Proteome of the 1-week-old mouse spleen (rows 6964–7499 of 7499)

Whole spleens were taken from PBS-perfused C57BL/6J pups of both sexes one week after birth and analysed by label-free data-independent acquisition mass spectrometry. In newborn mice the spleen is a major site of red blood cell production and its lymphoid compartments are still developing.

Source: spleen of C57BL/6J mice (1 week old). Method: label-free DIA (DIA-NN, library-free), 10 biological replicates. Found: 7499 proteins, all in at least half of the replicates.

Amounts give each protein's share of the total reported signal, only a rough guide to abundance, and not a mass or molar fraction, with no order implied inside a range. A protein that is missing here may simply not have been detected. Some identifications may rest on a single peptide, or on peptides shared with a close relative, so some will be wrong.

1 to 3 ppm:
2410002F23Rik; A630001G21Rik; Abca1; Abca7; Abcc9; Abcd4; Abhd17c; Abi2; Abl2; Adck1; Adgra2; Adnp2; Aff4; Agap2; Akna; Alkbh7; Ammecr1l; Ankrd27; Ankrd46; Ankrd52; Antxr1; Ap5m1; Aqp9; Arl15; Arsk; Atl1; Atrn; Avl9.
Bap1; Bend3; Birc2; Borcs6; Btbd1; C1galt1c1; C1ra; Camk4; Camkk2; Camsap1; Card19; Cbx4; Cbx6; Cd247; Cd4; Cd40; Cdan1; Cdc42se1; Cdkn1c; Cers4; Cgnl1; Chfr; Chn1; Chpf2; Chst14; Cln3; Cmtm3; Crmp1.
Crocc; Cry1/Cry2; Csgalnact2; Cyp2d22; Cyp4f14; Cyp4f3; D17h6s53e; Dap; Dbndd2; Dchs1; Dcun1d2; Ddhd1; Ddx19b; Dnlz; Dph6; Dtna; Dus2; Dusp12; Eapp; Epc2; Etfrf1; Exd2; F8a1; Fam118b; Fam168a; Fam185a; Fam221a; Fastkd5.
Fbxo43; Fig4; Flvcr1; Frmd4b; Fry; Ganc; Gatad1; Gcfc2; Gigyf1; Glt8d1; Gm10130; Gm8011; Gnaz; Golm2; Gpr180; Grk5; Gstcd; Gtpbp3; Gxylt1; Hbb-b1; Heg1; Heph; Hpn; Hps3; Hsf1; Hykk; Icam5; Icoslg.
Igfbp2; Igkv10-95; Iglc2; Inip; Ino80e; Iqgap3; Irak3; Itfg2; Itpk1; Jund; Kat6a; Kctd17; Kdelr2; Kdm1b; Kiaa2013; Kirrel1; Klhl25; Krit1; Krt35; Lat; Ltbp3; Lyrm7; Lyrm9; M1ap; Mafk; Map3k11; Map4k2; Mapda.
Matk; Mbl2; Mcemp1; Mcrs1; Mcur1; Mdk; Mettl9; Mib2; Miga2; Mllt3; Mmab; Mms22l; Mnd1; Mob3a; Mppe1; Mpv17; Msantd2; Msl2; Msrb2; Mtf2; Mthfsl; Mtrf1l; Myo7a; N4bp1; Naalad2; Ndst1; Nek1; Nepro.
Nfam1; Nfatc2; Notch1; Notch3; Nsd1; Nsrp1; Osbpl10; Osbpl7; P2ry13; Palmd; Patl1; Patz1; Pcbp3; Pdf; Pdzd11; Pex6; Phkb; Phkg2; Phldb1; Phyh; Pign; Pik3c2a; Pik3cg; Pkd2; Pkia; Poc5; Polr3e; Pot1.
Pou2f2; Ppm1e; Ppp1r37; Prkd3; Prorp; Pxmp4; Transmembrane protein C1orf162 homolog (Q3U7U4); UPF0711 protein C18orf21 homolog (Q5XFZ0); UPF0461 protein C5orf24 homolog (Q80X32); Protein IL-40 (Q9CX63); Mitochondrial protein C2orf69 homolog (Q9D9H8); Rab38; Rab44; Rab6b; Rad17; Rai1; Rap1gap2; Rc3h1; Rfx5; Rgl2; Rgp1; Ric1; Rint1; Rit1; Rlim; Rnf141; Rnf168; Rnf187.
Rnf43; Rpap2; Rps6kc1; Rpusd3; Rrm2b; Rttn; Runx3; Scarf1; Sdhaf1; Sdr39u1; Sec14l1; Setx; Sharpin; Sigirr; Siglec12; Sik2; Skap1; Slamf6; Slc25a30; Slc26a2; Slc35b4; Slc35e1; Slc38a2; Slc39a6; Slc4a10; Slc9a8; Slfn1; Smcr8.
Smox; Smug1; Smurf2; Snta1; Sntb1; Snx16; Snx8; Sox13; Stard7; Supt3; Svep1; Tab3; Tas2r123; Tbc1d7; Tbrg1; Tcf20; Tent2; Tfap4; Tfdp2; Tgfbrap1; Thbs2; Tlcd1; Tlr3; Tmcc3; Tmem120b; Tmem126b; Tmem167b; Tmem176b.
Tmem181a; Tmem208; Tmem263; Tmem68; Tmem94; Tmppe; Tmub2; Tpsb2; Traf5; Trav14d-1; Trav7-5; Trim3; Trim34a; Tubgcp4; Tyrp1; Uimc1; Usp11; Uvssa; Vcpkmt; Vma12; Wars2; Wdr20; Wdr24; Wdr62; Wnt5a; Zbtb1; Zbtb2; Zdhhc21.
Zfc3h1; Zfp36l2; Zfp62; Zfyve26; Zmym3; Znf131; Znf280d; Znf318; Znf524; Znf609; Znf629; Znf654; Zyg11b.

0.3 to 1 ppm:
Abl1; Acan; Adat1; Adprm; Agtr1a/Agtr1b; Aktip; Als2; Alyref2; Ankrd40; Apex2; Apom; Arel1; Arhgef9; Arid5b; Armc5; Armcx4.
Atf7; Atp13a2; Atp7a; B3gat3; Bcl9l; Bfar; Bltp1; Bri3; Camlg; Ccdc126; Ccdc91; Ccnt2; Cd276; Cd300lg; Cd3g; Cdc42bpg.
Cdk14; Cdk5rap1; Cdr2l; Cdyl2; Cenpn; Cep120; Chd6; Cmklr1; Cnep1r1; Cnksr3; Cntrob; Cyb561d2; Cyth2; Dennd1b; Dennd3; Dhx32.
Dolk; Dpep2; Edem2; Egflam; Eif2ak3; Eif2ak4; Enpp5; Entpd6; Ercc5; Esrra; Fam20c; Fbxl8; Fbxo21; Fhdc1; Fhip1b; Foxj3.
Foxk2; Fundc1; Fzd2; Garem1; Ghdc; Glipr1; Gpat4; Gpr155; Hide1; Hmgxb4; Icmt; Ifi207; Ift20; Ighv1-15; Ighv1-76; Ighv3-6.
Ighv5-16; Igkv2-109; Igkv8-19; Igkv8-27; Ilrun; Ing1; Ipcef1; Irs2; Jcad; Kansl3; Khdc4; Klb; Kmt5c; Lin9; Lipt1; Loxl2.
Lpin1; Lrch2; Ly75; Lztr1; Matn2; Mbtd1; Med13; Metap1d; Mettl15; Mettl18; Mllt6; Mlx; Mpdz; Mphosph8; Mrtfa; Msrb1.
Mthfr; Myo9a; Ndst2; Nkx2-3; Nme6; Nopchap1; Nostrin; Nudt15; Paat; Pcdh12; Pcnx3; Pear1; Pex12; Phf21a; Phf8; Phlpp1.
Pigb; Pigg; Pja2; Pkp4; Pla2g6; Pnpla2; Ppargc1a; Ptprg; Qser1; R3hcc1; Rbl2; Rbm45; Rdh12; Rem1; Rflnb; Rgs14.
Rhbdd2; Rmdn2; Rnf34; Rusc1; Sdk2; Sema5a; Sim1; Sipa1l2; Sirt4; Slco3a1; Snx14; Spag5; Spg11; Srr; Srrm4; Stxbp4.
Sugp2; Tada2b; Tada3; Taf2; Tcf4; Tekt4; Tfpi; Tfpt; Thap12; Tmem222; Tmem234; Tmem242; Tnfrsf21; Tnrc6c; Tpbg; Tpst1.
Trappc14; Trim26; Trim67; Trmt10a; Trpc4ap; Trpc6; Tyk2; Tyw3; Usp22; Vezt; Vsig10; Yae1d1; Ydjc; Zbtb44; Zfp512b; Zfp606.
Zfy2; Zkscan16; Znf281; Znf385a.

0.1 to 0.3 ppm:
Agtpbp1; Asb3; Atrnl1; Bub1; Ccdc32; Etv3; Inpp4b; Jmjd8; L3mbtl3; Lrrn1; Nudt22; Prkd1.
Smim14; Traf4; Tubgcp5; Ugt8; Vangl1; Znf276.

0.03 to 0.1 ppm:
Fam50b.